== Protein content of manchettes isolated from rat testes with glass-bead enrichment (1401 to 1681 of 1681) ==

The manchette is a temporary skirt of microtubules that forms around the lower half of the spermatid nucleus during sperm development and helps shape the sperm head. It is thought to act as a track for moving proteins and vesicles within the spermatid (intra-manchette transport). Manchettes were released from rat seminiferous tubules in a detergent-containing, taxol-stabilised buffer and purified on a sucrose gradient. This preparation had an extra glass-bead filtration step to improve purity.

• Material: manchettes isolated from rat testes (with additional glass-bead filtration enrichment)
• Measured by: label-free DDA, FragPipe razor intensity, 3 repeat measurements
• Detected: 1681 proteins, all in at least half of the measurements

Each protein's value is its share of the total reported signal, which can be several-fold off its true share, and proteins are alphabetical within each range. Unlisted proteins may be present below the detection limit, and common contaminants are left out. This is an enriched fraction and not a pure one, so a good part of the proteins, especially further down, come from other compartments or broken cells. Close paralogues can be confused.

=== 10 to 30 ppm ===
Multidrug resistance-associated protein 1 (Abcc1): known location: cell membrane and basolateral cell membrane; ATP-binding cassette sub-family F member 3 (Abcf3); Active breakpoint cluster region-related protein (Abr): known location: cell projection and dendritic spine; Cytoplasmic aconitate hydratase (Aco1): known location: cytoplasm and cytosol; Alpha-actinin-1 (Actn1): known location: cytoplasm and cytoskeleton; Acidic leucine-rich nuclear phosphoprotein 32 family member E (Anp32e): known location: cytoplasm and nucleus; Rho GTPase-activating protein 20 (Arhgap20); Calmodulin-regulated spectrin-associated protein 2 (Camsap2): known location: cytoplasm and cytoskeleton; Adenylyl cyclase-associated protein 1 (Cap1): known location: cell membrane; Cyclin-dependent kinase 2 (Cdk2): known location: cytoplasm and cytoskeleton; Cyclin-dependent kinase 7 (Cdk7): known location: nucleus and cytoplasm; Chitinase domain-containing protein 1 (Chid1): known location: secreted and lysosome; Beta-chimaerin (Chn2): known location: membrane; Clusterin-associated protein 1 (Cluap1): known location: cell projection and cilium; CCR4-NOT transcription complex subunit 10 (Cnot10): known location: cytoplasm and nucleus.
Casein kinase I isoform gamma-2 (Csnk1g2): known location: cytoplasm and cell cortex; Centriolar satellite-associated tubulin polyglutamylase complex regulator 1 (Cstpp1): known location: cytoplasm and cytoskeleton; Lanosterol 14-alpha demethylase (Cyp51a1): known location: endoplasmic reticulum and microsome membrane; Dephospho-CoA kinase domain-containing protein (Dcakd); DCN1-like protein 3 (Dcun1d3): known location: cell membrane and cytoplasm; Disks large-associated protein 4 (Dlgap4): known location: membrane; Cytoplasmic dynein 1 intermediate chain 1 (Dync1i1): known location: cytoplasm and chromosome; Elongation factor 1-alpha 2 (Eef1a2): known location: endoplasmic reticulum; EF-hand domain-containing protein D2 (Efhd2): known location: membrane raft; Endoplasmic reticulum metallopeptidase 1 (Ermp1): known location: endoplasmic reticulum; ESF1 homolog (Esf1): known location: nucleus and nucleolus; Ezrin (Ezr): known location: apical cell membrane and cell projection; Fatty-acid amide hydrolase 1 (Faah): known location: endoplasmic reticulum and Golgi; GMP synthase [glutamine-hydrolyzing] (Gmps): known location: cytoplasm and cytosol; Aspartate aminotransferase, mitochondrial (Got2): known location: mitochondrion and cell membrane.
Glypican-2 (Gpc2): known location: cell membrane and secreted; GRAM domain-containing protein 2B (Gramd2b); General transcription factor IIH subunit 3 (Gtf2h3): known location: nucleus; Glucoside xylosyltransferase 1 (Gxylt1): known location: membrane; Intracellular hyaluronan-binding protein 4 (Habp4): known location: nucleus and cytoplasm; Host cell factor 1 (Hcfc1): known location: cytoplasm and nucleus; Hepatocyte growth factor-regulated tyrosine kinase substrate (Hgs): known location: cytoplasm and early endosome membrane; HORMA domain-containing protein 1 (Hormad1): known location: nucleus and chromosome; 11-beta-hydroxysteroid dehydrogenase 1 (Hsd11b1): known location: endoplasmic reticulum; Very-long-chain 3-oxoacyl-CoA reductase (Hsd17b12): known location: endoplasmic reticulum; Hsp70-binding protein 1 (Hspbp1); Integrator complex subunit 14 (Ints14): known location: nucleus; IST1 homolog (Ist1): known location: cytoplasmic vesicle and cytoplasm; Kelch-like protein 22 (Klhl22): known location: cytoplasm and cytosol; Ragulator complex protein LAMTOR3 (Lamtor3): known location: late endosome membrane.
Leucine-rich repeat and IQ domain-containing protein 3 (Lrriq3); Membrane-associated guanylate kinase, WW and PDZ domain-containing protein 2 (Magi2): known location: cytoplasm and late endosome; Myosin-7 (Myh7): known location: cytoplasm and myofibril; Rab effector MyRIP (Myrip): known location: cytoplasm and perinuclear region; Nurim (Nrm): known location: nucleus; Protein PALS1 (Pals1): known location: Golgi and cell membrane; Peptidyl-prolyl cis-trans isomerase-like 3 (Ppil3); Calcineurin subunit B type 2 (Ppp3r2): known location: mitochondrion; Prolargin (Prelp): known location: secreted and extracellular space; Peripherin (Prph): known location: cytoplasm and cytoskeleton; Proteasome subunit alpha type-2 (Psma2): known location: cytoplasm and nucleus; Proteasome subunit beta type-2 (Psmb2): known location: cytoplasm and nucleus; Prostaglandin E synthase (Ptges): known location: membrane and cytoplasm; Ras-related protein Rap-1A (Rap1a): known location: cell membrane and cytoplasm; RNA-binding protein 5 (Rbm5): known location: nucleus.
E3 ubiquitin-protein ligase RNF123 (Rnf123): known location: cytoplasm; Protein transport protein Sec31A (Sec31a): known location: cytoplasm and cytoplasmic vesicle; Septin-4 (Septin4): known location: cytoplasm and cell projection; Signal-induced proliferation-associated 1-like protein 2 (Sipa1l2); Monocarboxylate transporter 7 (Slc16a6): known location: basolateral cell membrane; Sterol O-acyltransferase 1 (Soat1): known location: endoplasmic reticulum; Spermatogenesis-associated protein 1 (Spata1): known location: cytoplasmic vesicle and secretory vesicle; Mitochondrial inner membrane m-AAA protease component paraplegin (Spg7): known location: mitochondrion; Serine/threonine-protein kinase 24 (Stk24): known location: cytoplasm and nucleus; Telomeric repeat-binding factor 2-interacting protein 1 (Terf2ip): known location: nucleus and cytoplasm; Tissue factor pathway inhibitor (Tfpi): known location: secreted; Trafficking protein particle complex subunit 4 (Trappc4): known location: postsynaptic cell membrane and Golgi; Upstream stimulatory factor 2 (Usf2): known location: nucleus; Ubiquitin carboxyl-terminal hydrolase 15 (Usp15): known location: cytoplasm and nucleus; U3 small nucleolar RNA-associated protein 15 homolog (Utp15): known location: nucleus and nucleolus.
Ubiquitin thioesterase OTU1 (Yod1): known location: cytoplasm; Centromere/kinetochore protein zw10 homolog (Zw10): known location: cytoplasm and endoplasmic reticulum.

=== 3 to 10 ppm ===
4-aminobutyrate aminotransferase, mitochondrial (Abat): known location: mitochondrion; Lysophosphatidylserine lipase ABHD12 (Abhd12): known location: endoplasmic reticulum; Alpha/beta hydrolase domain-containing protein 17B (Abhd17b): known location: cell membrane and recycling endosome membrane; 3-ketoacyl-CoA thiolase, mitochondrial (Acaa2): known location: mitochondrion; Acyl-CoA-binding domain-containing protein 6 (Acbd6): known location: cytoplasm and nucleus; Peroxisomal acyl-coenzyme A oxidase 1 (Acox1): known location: peroxisome; Actin, cytoplasmic 2 (Actg1): known location: cytoplasm and cytoskeleton; Proteasomal ubiquitin receptor ADRM1 (Adrm1): known location: cytoplasm and nucleus; Jouberin (Ahi1): known location: cytoplasm and cytoskeleton; Aminoacyl tRNA synthase complex-interacting multifunctional protein 2 (Aimp2): known location: cytoplasm and cytosol; Adenylate kinase 2, mitochondrial (Ak2): known location: mitochondrion; A-kinase anchor protein 2 (Akap2): known location: apical cell membrane; Ankyrin-3 (Ank3): known location: cytoplasm and cytoskeleton; Acidic leucine-rich nuclear phosphoprotein 32 family member A (Anp32a): known location: nucleus and cytoplasm; Amine oxidase [copper-containing] 3 (Aoc3): known location: cell membrane; Brefeldin A-inhibited guanine nucleotide-exchange protein 2 (Arfgef2): known location: cytoplasm and membrane; Rho GTPase-activating protein 29 (Arhgap29); Renin receptor (Atp6ap2): known location: endoplasmic reticulum and lysosome; V-type proton ATPase 16 kDa proteolipid subunit c (Atp6v0c): known location: cytoplasmic vesicle and clathrin-coated vesicle membrane.
Lipid droplet-regulating VLDL assembly factor AUP1 (Aup1): known location: endoplasmic reticulum and lipid droplet; Biglycan (Bgn): known location: secreted and extracellular space; Calmodulin-regulated spectrin-associated protein 1 (Camsap1): known location: cytoplasm and cytoskeleton; Adenylyl cyclase-associated protein 2 (Cap2): known location: cell membrane; Peripheral plasma membrane protein CASK (Cask): known location: nucleus and cytoplasm; Coiled-coil domain-containing protein 174 (Ccdc174): known location: nucleus; Centrosomal protein CCDC61 (Ccdc61): known location: cytoplasm and cytoskeleton; Hsp90 co-chaperone Cdc37 (Cdc37): known location: cytoplasm; UMP-CMP kinase (Cmpk1): known location: nucleus and cytoplasm; COP9 signalosome complex subunit 8 (Cops8): known location: cytoplasm and nucleus; Probable serine carboxypeptidase CPVL (CPVL); Probable ATP-dependent RNA helicase DDX46 (Ddx46): known location: nucleus and cajal body; Probable ATP-dependent RNA helicase DDX52 (Ddx52): known location: nucleus and nucleolus; Protein diaphanous homolog 1 (Diaph1): known location: cell membrane and cell projection; Dystrophin (Dmd): known location: cell membrane and sarcolemma; DNA (cytosine-5)-methyltransferase 1 (Dnmt1): known location: nucleus; EH domain-containing protein 2 (Ehd2): known location: cell membrane and membrane; Enolase-phosphatase E1 (Enoph1): known location: cytoplasm and nucleus; Glutamate-rich protein 2 (Erich2).
ERO1-like protein alpha (Ero1a): known location: endoplasmic reticulum and Golgi; S-formylglutathione hydrolase (Esd): known location: cytoplasm and cytoplasmic vesicle; Eukaryotic peptide chain release factor subunit 1 (Etf1): known location: cytoplasm; Electron transfer flavoprotein subunit alpha, mitochondrial (Etfa): known location: mitochondrion; Exosome complex component RRP45 (Exosc9): known location: cytoplasm and nucleus; Acyl-CoA 6-desaturase (Fads2): known location: endoplasmic reticulum and microsome membrane; Filamin-C (Flnc): known location: cytoplasm and membrane; Fragile X messenger ribonucleoprotein 1 (Fmr1): known location: nucleus and nucleolus; Fibrous sheath CABYR-binding protein (Fscb): known location: cell projection and cilium; GRB2-associated-binding protein 2 (Gab2): known location: cytoplasm and cell membrane; GRIP and coiled-coil domain-containing protein 2 (Gcc2): known location: cytoplasm and Golgi; Glutamate--cysteine ligase catalytic subunit (Gclc); Lactoylglutathione lyase (Glo1); Glutaredoxin-2, mitochondrial (Glrx2): known location: mitochondrion and nucleus; Guanine nucleotide-binding protein subunit alpha-11 (Gna11): known location: cell membrane and cytoplasm; Guanine nucleotide-binding protein G(i) subunit alpha-1 (Gnai1): known location: nucleus and cytoplasm; Protein Aster-A (Gramd1a): known location: endoplasmic reticulum and cell membrane; G protein-coupled receptor kinase 3 (Grk3): known location: postsynapse and presynapse; GrpE protein homolog 1, mitochondrial (Grpel1): known location: mitochondrion.
General transcription factor II-I (Gtf2i): known location: cytoplasm and nucleus; General transcription factor 3C polypeptide 1 (Gtf3c1): known location: nucleus; GTP-binding protein 1 (Gtpbp1): known location: cytoplasm; HAUS augmin-like complex subunit 8 (Haus8): known location: cytoplasm and cytoskeleton; HBS1-like protein (Hbs1l): known location: cytoplasm; High mobility group protein B2 (Hmgb2): known location: nucleus and chromosome; Homeobox and leucine zipper protein Homez (Homez): known location: nucleus; (3R)-3-hydroxyacyl-CoA dehydrogenase (Hsd17b8): known location: mitochondrion; Serine protease HTRA1 (Htra1): known location: cell membrane and secreted; DNA-binding protein SMUBP-2 (Ighmbp2): known location: nucleus and cytoplasm; Inosine-5'-monophosphate dehydrogenase 2 (Impdh2): known location: cytoplasm and nucleus; Integrator complex subunit 11 (Ints11): known location: nucleus and cytoplasm; IQ motif and SEC7 domain-containing protein 3 (Iqsec3): known location: cytoplasm and postsynaptic density; Pre-mRNA-splicing factor ISY1 homolog (Isy1): known location: nucleus; Protein IWS1 homolog (Iws1): known location: nucleus; Protein jagunal homolog 1 (Jagn1): known location: endoplasmic reticulum; Far upstream element-binding protein 2 (Khsrp): known location: nucleus and cytoplasm; Keratin, type II cytoskeletal 8 (Krt8): known location: cytoplasm and nucleus; Kynurenine--oxoglutarate transaminase 1 (Kyat1): known location: cytoplasm and cytosol.
Protein lin-7 homolog C (Lin7c): known location: cell membrane and basolateral cell membrane; Lon protease homolog 2, peroxisomal (Lonp2): known location: peroxisome; Leucine zipper putative tumor suppressor 1 (Lzts1): known location: cytoplasm and cell membrane; m-AAA protease-interacting protein 1, mitochondrial (Maip1): known location: mitochondrion; Alpha-mannosidase 2 (Man2a1): known location: Golgi; Mitogen-activated protein kinase 3 (Mapk3): known location: cytoplasm and nucleus; Microtubule-associated protein RP/EB family member 1 (Mapre1): known location: cytoplasm and cytoskeleton; E3 ubiquitin-protein ligase MARCHF7 (Marchf7): known location: cytoplasm; Mediator of RNA polymerase II transcription subunit 24 (Med24): known location: nucleus; Mortality factor 4-like protein 1 (Morf4l1): known location: nucleus; NADH-ubiquinone oxidoreductase chain 4 (Mt-nd4): known location: mitochondrion; Interferon-induced GTP-binding protein Mx1 (Mx1): known location: nucleus and cytoplasm; Interferon-induced GTP-binding protein Mx2 (Mx2): known location: cytoplasm; Myosin-11 (Myh11): known location: melanosome and cytoplasm; Unconventional myosin-XVIIIa (Myo18a): known location: Golgi and cytoplasm; NEDD4-binding protein 2-like 2 (N4bp2l2); N-acetyltransferase family 8 member 2 (Nat8f2): known location: membrane; Nuclear cap-binding protein subunit 2 (Ncbp2): known location: nucleus and cytoplasm; Nuclear distribution protein nudE-like 1 (Ndel1): known location: cytoplasm and cytoskeleton.
Nuclear transcription factor Y subunit alpha (Nfya): known location: nucleus; NSFL1 cofactor p47 (Nsfl1c): known location: nucleus and Golgi; Non-structural maintenance of chromosomes element 1 homolog (Nsmce1): known location: nucleus and chromosome; Cytosolic purine 5'-nucleotidase (Nt5c2): known location: cytoplasm and cytosol; 7-methylguanosine phosphate-specific 5'-nucleotidase (Nt5c3b): known location: cytoplasm; Nucleobindin-2 (Nucb2): known location: Golgi and endoplasmic reticulum; Cleavage and polyadenylation specificity factor subunit 5 (Nudt21): known location: nucleus and cytoplasm; 2-oxoglutarate dehydrogenase-like, mitochondrial (Ogdhl): known location: mitochondrion; Obg-like ATPase 1 (Ola1): known location: cytoplasm and nucleus; Origin recognition complex subunit 3 (Orc3): known location: nucleus and chromosome; Paralemmin-1 (Palm): known location: cell membrane and cell projection; Pre-B-cell leukemia transcription factor-interacting protein 1 (Pbxip1): known location: cytoplasm and cytoskeleton; Pyruvate carboxylase, mitochondrial (Pc): known location: mitochondrion; Protein-L-isoaspartate(D-aspartate) O-methyltransferase (Pcmt1): known location: cytoplasm and cytosol; Programmed cell death protein 10 (Pdcd10): known location: cytoplasm and Golgi; Sister chromatid cohesion protein PDS5 homolog A (Pds5a): known location: nucleus; Astrocytic phosphoprotein PEA-15 (Pea15): known location: cytoplasm; Proline-, glutamic acid- and leucine-rich protein 1 (Pelp1): known location: nucleus and nucleolus; Peroxisomal ATPase PEX6 (Pex6): known location: cytoplasm and cytosol.
6-phosphogluconolactonase (Pgls): known location: cytoplasm; 1-phosphatidylinositol 4,5-bisphosphate phosphodiesterase beta-3 (Plcb3): known location: cytoplasm and membrane; Patatin-like phospholipase domain-containing protein 7 (Pnpla7): known location: endoplasmic reticulum and lipid droplet; Centrosomal protein POC5 (Poc5): known location: cytoplasm and cytoskeleton; DNA-directed RNA polymerase I subunit RPA1 (Polr1a): known location: nucleus and nucleolus; cAMP-dependent protein kinase catalytic subunit beta (Prkacb): known location: cytoplasm and cell membrane; cAMP-dependent protein kinase type II-beta regulatory subunit (Prkar2b): known location: cytoplasm and cell membrane; Protein arginine N-methyltransferase 1 (Prmt1): known location: nucleus and nucleoplasm; Major prion protein (Prnp): known location: cell membrane and Golgi; Prostaglandin reductase 2 (Ptgr2): known location: cytoplasm; Tyrosine-protein phosphatase non-receptor type 21 (Ptpn21): known location: cytoplasm and cytoskeleton; Paxillin (Pxn): known location: cytoplasm and cytoskeleton; Uncharacterized protein C3orf38 homolog (Q66H33); Ras-related protein Rab-27A (Rab27a): known location: membrane and melanosome; Ras-related protein Rab-31 (Rab31): known location: early endosome and Golgi; Ras-related protein Rab-35 (Rab35): known location: cell membrane and membrane; Ras-related protein Rab-4B (Rab4b): known location: cell membrane and early endosome membrane; RNA binding protein fox-1 homolog 2 (Rbfox2): known location: nucleus and cytoplasm; Receptor expression-enhancing protein 4 (Reep4): known location: endoplasmic reticulum.
Mitochondrial Rho GTPase 2 (Rhot2): known location: mitochondrion; Regulating synaptic membrane exocytosis protein 2 (Rims2): known location: cell membrane and synapse; Ribosomal oxygenase 1 (Riox1): known location: nucleus and nucleolus; Serine/Arginine-related protein 53 (Rsrc1): known location: nucleus and cytoplasm; Reticulon-3 (Rtn3): known location: endoplasmic reticulum and Golgi; Reticulon-4 (Rtn4): known location: endoplasmic reticulum and cell membrane; SR-related and CTD-associated factor 4 (Scaf4): known location: nucleus; Succinate dehydrogenase [ubiquinone] iron-sulfur subunit, mitochondrial (Sdhb): known location: mitochondrion; Sentrin-specific protease 2 (Senp2): known location: nucleus and nuclear pore complex; Septin-11 (Septin11): known location: cytoplasm and cytoskeleton; Serine protease inhibitor A3L (Serpina3l): known location: secreted; Electrogenic aspartate/glutamate antiporter SLC25A12, mitochondrial (Slc25a12): known location: mitochondrion; Mitochondrial coenzyme A transporter SLC25A42 (Slc25a42): known location: mitochondrion; Solute carrier family 38 member 10 (Slc38a10): known location: membrane; SPRY domain-containing protein 4 (Spryd4); Serine/arginine-rich splicing factor 6 (Srsf6): known location: nucleus; Serine-threonine kinase receptor-associated protein (Strap): known location: cytoplasm and nucleus; Syntaxin-binding protein 2 (Stxbp2); Transcription initiation factor TFIID subunit 6 (Taf6): known location: nucleus.
Dimethyladenosine transferase 1, mitochondrial (Tfb1m): known location: mitochondrion; Mitochondrial import inner membrane translocase subunit Tim8 A (Timm8a): known location: mitochondrion; Transmembrane 9 superfamily member 4 (Tm9sf4): known location: membrane and Golgi; Transmembrane protein 209 (Tmem209): known location: membrane and nucleus; Transmembrane and ubiquitin-like domain-containing protein 1 (Tmub1): known location: membrane and postsynaptic cell membrane; Elongation factor Ts, mitochondrial (Tsfm): known location: mitochondrion; Ubiquitin-associated domain-containing protein 1 (Ubac1): known location: cytoplasm; UDP-glucuronosyltransferase 1A6 (Ugt1a6): known location: microsome and endoplasmic reticulum; UDP-glucuronosyltransferase 1A7 (Ugt1a7): known location: endoplasmic reticulum; WD repeat-containing protein 18 (Wdr18): known location: nucleus and nucleolus; WD repeat domain phosphoinositide-interacting protein 2 (Wipi2): known location: preautophagosomal structure membrane; Pre-mRNA-splicing factor SYF1 (Xab2): known location: nucleus.

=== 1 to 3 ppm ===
Golgi-resident adenosine 3',5'-bisphosphate 3'-phosphatase (Bpnt2): known location: Golgi; Bystin (Bysl): known location: cytoplasm and nucleus; Carbonic anhydrase 2 (Ca2): known location: cytoplasm and cell membrane; Coatomer subunit gamma-1 (Copg1): known location: cytoplasm and cytosol; Cytoplasmic tRNA 2-thiolation protein 2 (Ctu2): known location: cytoplasm; Deleted in lung and esophageal cancer protein 1 homolog (Dlec1): known location: cytoplasm; Dynamin-1-like protein (Dnm1l): known location: cytoplasm and cytosol; Protein DPCD (Dpcd); Exocyst complex component 6 (Exoc6): known location: cytoplasm and perinuclear region; Glycerophosphodiester phosphodiesterase 1 (Gde1): known location: cell membrane and cytoplasmic vesicle membrane; Rab GDP dissociation inhibitor alpha (Gdi1): known location: cytoplasm and Golgi; Glycosyltransferase 6 domain-containing protein 1 (Glt6d1): known location: membrane; Growth factor receptor-bound protein 10 (Grb10): known location: cytoplasm; Hydroxyacyl-coenzyme A dehydrogenase, mitochondrial (Hadh): known location: mitochondrion; Target of rapamycin complex 2 subunit MAPKAP1 (Mapkap1): known location: cell membrane and endoplasmic reticulum; Small ribosomal subunit protein mS31 (Mrps31): known location: mitochondrion; Cysteine desulfurase (Nfs1): known location: mitochondrion and cytoplasm; Protein Niban 1 (Niban1): known location: cytoplasm and membrane; Peroxisomal targeting signal 1 receptor (Pex5): known location: cytoplasm and cytosol; 6-phosphofructo-2-kinase/fructose-2,6-bisphosphatase 2 (Pfkfb2); Phosphatidylserine decarboxylase proenzyme, mitochondrial (Pisd): known location: mitochondrion and cytoplasm; Phosphoribosyl pyrophosphate synthase-associated protein 2 (Prpsap2); Prostacyclin synthase (Ptgis): known location: endoplasmic reticulum; Replication factor C subunit 2 (Rfc2): known location: nucleus.
Regulator of G-protein signaling 12 (Rgs12): known location: nucleus and cytoplasm; Protein Smaug homolog 1 (Samd4a): known location: cytoplasm and cell projection; Protein SDA1 homolog (Sdad1): known location: nucleus and nucleolus; Synaptosomal-associated protein 47 (Snap47): known location: endomembrane system and cytoplasm; Splicing regulatory glutamine/lysine-rich protein 1 (Srek1): known location: nucleus; Tudor domain-containing protein 3 (Tdrd3): known location: cytoplasm and nucleus; TIP41-like protein (Tiprl): known location: cytoplasm; Trafficking protein particle complex subunit 2B (Trappc2b): known location: cytoplasm and perinuclear region; Ufm1-specific protease 2 (Ufsp2): known location: endoplasmic reticulum and cytoplasm; ATPase WRNIP1 (Wrnip1): known location: nucleus and cytoplasm; Tyrosine--tRNA ligase, cytoplasmic (Yars1): known location: cytoplasm and nucleus.

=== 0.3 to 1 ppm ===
Very long-chain specific acyl-CoA dehydrogenase, mitochondrial (Acadvl): known location: mitochondrion; Calcium-transporting ATPase type 2C member 1 (Atp2c1): known location: Golgi; G-protein coupled receptor-associated sorting protein 1 (Gprasp1): known location: cytoplasm; Peroxiredoxin-2 (Prdx2): known location: cytoplasm; Pyridine nucleotide-disulfide oxidoreductase domain-containing protein 2 (Pyroxd2): known location: mitochondrion.